Rattus norvegicus NAD(P)(+)--arginine ADP-ribosyltransferase (Art4)

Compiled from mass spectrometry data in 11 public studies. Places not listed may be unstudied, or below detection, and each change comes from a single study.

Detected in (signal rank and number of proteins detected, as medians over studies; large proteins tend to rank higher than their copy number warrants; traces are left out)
blood: rank 190 of 1400 (1 study)
atrial cardiomyocytes: rank 1200 of 4400 (1 study)
cardiomyocytes: rank 1800 of 4700 (2 studies, 1600 to 2000)
thymus: rank 2100 of 3800 (1 study)
heart: rank 3400 of 5700 (2 studies, 2300 to 4600)
right atrium: rank 3700 of 5700 (1 study)

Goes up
4 h after 13.5 min ischemia-reperfusion vs early time point, without preconditioning [left ventricular myocardium of adult male Sprague-Dawley rats]: 1.4-fold (n=8)

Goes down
NHE6 knockout vs wild type [hippocampus of 8.5-month-old male rats]: 1.6-fold (n=7)
Tbx18 transduction vs GFP transduction [neonatal rat ventricular myocytes in culture]: 1.8-fold (n=5)